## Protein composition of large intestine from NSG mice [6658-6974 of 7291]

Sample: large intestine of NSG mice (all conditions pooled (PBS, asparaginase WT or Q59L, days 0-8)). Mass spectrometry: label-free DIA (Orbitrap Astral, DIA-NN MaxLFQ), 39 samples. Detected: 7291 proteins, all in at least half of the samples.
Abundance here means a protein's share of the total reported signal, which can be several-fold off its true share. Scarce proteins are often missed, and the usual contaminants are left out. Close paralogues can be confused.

Paqr5: 6.2 ppm; Wtip: 6.2 ppm; Was: 6.2 ppm; Usp53: 6.2 ppm; Dipk2a: 6.2 ppm; Plekhh3: 6.2 ppm; Panx1: 6.2 ppm; Hace1: 6.1 ppm; Smg8: 6.1 ppm; Ccdc174: 6.1 ppm; Clvs2: 6.1 ppm; Atp1b2: 6.1 ppm; Tmcc1: 6.1 ppm; Gtpbp3: 6.1 ppm.
Ncapg2: 6.1 ppm; Cacnb3: 6.1 ppm; Slc25a36: 6.1 ppm; Ttc27: 6.1 ppm; Cyfip2: 6.1 ppm; Fkbp8: 6.1 ppm; Psmc3ip: 6.1 ppm; Smyd2: 6.1 ppm; Abca2: 6.1 ppm; Mgat4b: 6.1 ppm; Afmid: 6 ppm; Ttc32: 6 ppm; Phkg2: 6 ppm; Smim12: 6 ppm.
Zfp512b: 6 ppm; Camsap2: 6 ppm; Chat: 6 ppm; Man2a2: 6 ppm; Ctc1: 6 ppm; Ralgps2: 6 ppm; Jmjd1c: 6 ppm; Tjap1: 6 ppm; Znf318: 6 ppm; Tmem38b: 6 ppm; Eapp: 6 ppm; Slc39a4: 6 ppm; Maged1: 6 ppm; Msantd4: 6 ppm.
Ptpn14: 6 ppm; Zdhhc3: 6 ppm; Gdap2: 6 ppm; Yeats4: 6 ppm; Sgms1: 6 ppm; Jak2: 5.9 ppm; Arap3: 5.9 ppm; Med14: 5.9 ppm; Thsd4: 5.9 ppm; Tasor: 5.9 ppm; Pdcd2: 5.9 ppm; Fbxo9: 5.9 ppm; Tpbg: 5.9 ppm; Adcy9: 5.9 ppm.
Npr2: 5.9 ppm; Atp11a: 5.9 ppm; Btbd9: 5.9 ppm; Garnl3: 5.9 ppm; Pard6b: 5.9 ppm; Ddx28: 5.9 ppm; Sp3: 5.9 ppm; Phc3: 5.8 ppm; Gtf2ird1: 5.8 ppm; Sh3pxd2a: 5.8 ppm; Apobr: 5.8 ppm; Sec22a: 5.8 ppm; Cldn8: 5.8 ppm; Bcl9: 5.8 ppm.
Taf1: 5.8 ppm; Wdr24: 5.8 ppm; Ldlrap1: 5.8 ppm; Cmip: 5.8 ppm; Vps37a: 5.8 ppm; Gtf2e2: 5.8 ppm; Rsbn1: 5.8 ppm; St3gal4: 5.8 ppm; Cbfb: 5.7 ppm; Ppp1r3d: 5.7 ppm; Ptdss2: 5.7 ppm; Tacc3: 5.7 ppm; Prmt9: 5.7 ppm; Msln: 5.7 ppm.
Lifr: 5.7 ppm; Cnot11: 5.7 ppm; R3hdm2: 5.7 ppm; Srpx2: 5.7 ppm; Etfrf1: 5.7 ppm; Ccnt2: 5.7 ppm; Akap8l: 5.7 ppm; Tulp3: 5.7 ppm; Adgre1: 5.6 ppm; Vgll4: 5.6 ppm; Maged2: 5.6 ppm; Caskin1: 5.6 ppm; Ddx10: 5.6 ppm; 9330159F19Rik: 5.6 ppm.
Nol8: 5.6 ppm; Mtcl2: 5.6 ppm; Ino80: 5.6 ppm; Nkrf: 5.6 ppm; Dlc1: 5.6 ppm; Rac2: 5.6 ppm; Lrrc8e: 5.6 ppm; Unc119: 5.6 ppm; Znf148: 5.6 ppm; Tk1: 5.6 ppm; Mterf2: 5.6 ppm; Arl13b: 5.6 ppm; Diras2: 5.6 ppm; Relb: 5.6 ppm.
Eepd1: 5.6 ppm; Tsen2: 5.6 ppm; Ciao1: 5.6 ppm; Snx29: 5.6 ppm; Fbxw17: 5.6 ppm; Prorp: 5.6 ppm; Sorcs2: 5.5 ppm; C6: 5.5 ppm; Sema3c: 5.5 ppm; Rreb1: 5.5 ppm; Csnk1e: 5.5 ppm; Birc2: 5.5 ppm; Pde3b: 5.5 ppm; Mab21l4: 5.5 ppm.
Gprasp1: 5.5 ppm; Col4a6: 5.5 ppm; Dgkg: 5.5 ppm; Cacna1e: 5.5 ppm; Slc5a6: 5.5 ppm; Plekhg5: 5.5 ppm; Bfar: 5.5 ppm; R3hcc1: 5.5 ppm; Mmtag2: 5.5 ppm; Svep1: 5.5 ppm; Gk5: 5.4 ppm; Nfya: 5.4 ppm; Tns4: 5.4 ppm; Trmt112: 5.4 ppm.
Srgap1: 5.4 ppm; Sv2c: 5.4 ppm; Med19: 5.4 ppm; Prpf40b: 5.4 ppm; Idnk: 5.4 ppm; Jpt1: 5.4 ppm; Ikbke: 5.4 ppm; Taf5l: 5.4 ppm; Stau2: 5.4 ppm; Kcnab2: 5.4 ppm; Pdf: 5.3 ppm; Tnrc6a: 5.3 ppm; Rasgrp2: 5.3 ppm; Rarres2: 5.3 ppm.
Lpcat1: 5.3 ppm; Fmn1: 5.3 ppm; Nde1: 5.3 ppm; Atm: 5.3 ppm; Nrip2: 5.3 ppm; Urb2: 5.3 ppm; Wdr59: 5.3 ppm; Dhrs9: 5.3 ppm; Sergef: 5.3 ppm; Ahr: 5.3 ppm; Abca1: 5.3 ppm; Entpd7: 5.3 ppm; Cnot8: 5.3 ppm; Lgals12: 5.2 ppm.
Rfx5: 5.2 ppm; Fkbpl: 5.2 ppm; Jmjd7: 5.2 ppm; R3hcc1l: 5.2 ppm; Dqx1: 5.2 ppm; Tcf4: 5.2 ppm; Phaf1: 5.2 ppm; Nectin4: 5.2 ppm; Ddx31: 5.2 ppm; Wipf3: 5.2 ppm; Dapk1: 5.2 ppm; Cep43: 5.2 ppm; Polr1b: 5.2 ppm; Ncoa6: 5.2 ppm.
Mtmr14: 5.2 ppm; Nbr1: 5.2 ppm; Sema4d: 5.1 ppm; Ccnh: 5.1 ppm; Pigm: 5.1 ppm; Plekhh2: 5.1 ppm; Cacul1: 5.1 ppm; Nipa1: 5.1 ppm; St7: 5.1 ppm; Ctnnd2: 5.1 ppm; Fbxo21: 5.1 ppm; Zfyve26: 5.1 ppm; Tph1: 5.1 ppm; Gkap1: 5.1 ppm.
Itga11: 5.1 ppm; Ncs1: 5.1 ppm; Ppp1r1a: 5.1 ppm; Stk16: 5.1 ppm; Extl3: 5.1 ppm; Kif22: 5 ppm; Bicdl2: 5 ppm; Rnf170: 5 ppm; Homer2: 5 ppm; Rapgef6: 5 ppm; Mast2: 5 ppm; Pld2: 5 ppm; Mga: 5 ppm; Ifrd1: 5 ppm.
Pex11b: 5 ppm; Pja1: 5 ppm; Aspg: 5 ppm; Pla2r1: 5 ppm; Erich5: 5 ppm; Arl6: 5 ppm; Nfkbib: 5 ppm; Ferry3: 5 ppm; Apol9b: 4.9 ppm; Ca5b: 4.9 ppm; Rpl36a: 4.9 ppm; Spg11: 4.9 ppm; Elmo2: 4.9 ppm; Irak1: 4.9 ppm.
Fbn2: 4.9 ppm; Szt2: 4.9 ppm; Znf346: 4.9 ppm; Kmt2d: 4.9 ppm; Lyrm9: 4.9 ppm; Mamdc2: 4.9 ppm; Dennd4a: 4.8 ppm; Mrpl33: 4.8 ppm; Grem1: 4.8 ppm; Nlgn2: 4.8 ppm; Slc18a3: 4.8 ppm; Pex16: 4.8 ppm; Clcn7: 4.8 ppm; Slc24a3: 4.8 ppm.
Fdx2: 4.8 ppm; Ticam1: 4.8 ppm; Atat1: 4.8 ppm; Sugp2: 4.8 ppm; Cwc25: 4.8 ppm; Ctcf: 4.8 ppm; Clmp: 4.8 ppm; Sting1: 4.7 ppm; Dnaaf9: 4.7 ppm; Gbp1: 4.7 ppm; Ap3m2: 4.7 ppm; Akap11: 4.7 ppm; Trmt10a: 4.7 ppm; Ppp1r16a: 4.7 ppm.
Gpatch2: 4.7 ppm; Naip2: 4.7 ppm; N4bp3: 4.7 ppm; Chrm2: 4.7 ppm; Mtrf1: 4.7 ppm; Dipk1a: 4.7 ppm; Zfp869: 4.7 ppm; Hacl1: 4.7 ppm; Camkmt: 4.7 ppm; Srf: 4.6 ppm; Ankrd40: 4.6 ppm; P3h4: 4.6 ppm; Trpm7: 4.6 ppm; Rps6ka2: 4.6 ppm.
Bmpr2: 4.6 ppm; Fchsd1: 4.6 ppm; Serpina10: 4.6 ppm; Zfp217: 4.6 ppm; Adprm: 4.6 ppm; Washc3: 4.5 ppm; Nod1: 4.5 ppm; Grk3: 4.5 ppm; Taf6l: 4.5 ppm; Mtcl3: 4.5 ppm; Lrch2: 4.5 ppm; Sgtb: 4.5 ppm; Dnajc28: 4.5 ppm; Brpf1: 4.5 ppm.
Sp110: 4.5 ppm; Afap1l2: 4.5 ppm; Kdm5a: 4.5 ppm; Diablo: 4.5 ppm; Igdcc4: 4.4 ppm; Pde1c: 4.4 ppm; Nek1: 4.4 ppm; Ap5b1: 4.4 ppm; Reep1: 4.4 ppm; Slit3: 4.4 ppm; Naa80: 4.4 ppm; Arap2: 4.4 ppm; Cir1: 4.4 ppm; Dennd11: 4.4 ppm.
Garem1: 4.4 ppm; Usp43: 4.4 ppm; Nsun5: 4.4 ppm; Tbc1d8: 4.4 ppm; Itpka: 4.4 ppm; Mto1: 4.4 ppm; Abcd4: 4.4 ppm; Sh3bp5l: 4.4 ppm; Cpm: 4.3 ppm; Tmem87b: 4.3 ppm; Mthfr: 4.3 ppm; Tead3: 4.3 ppm; Gcfc2: 4.3 ppm; Dtnbp1: 4.3 ppm.
Thnsl2: 4.3 ppm; Tmem245: 4.3 ppm; Tlr2: 4.3 ppm; Tnrc6c: 4.3 ppm; Rab3b: 4.3 ppm; Tinag: 4.3 ppm; Msl1: 4.3 ppm; Atxn1l: 4.3 ppm; Sms: 4.3 ppm.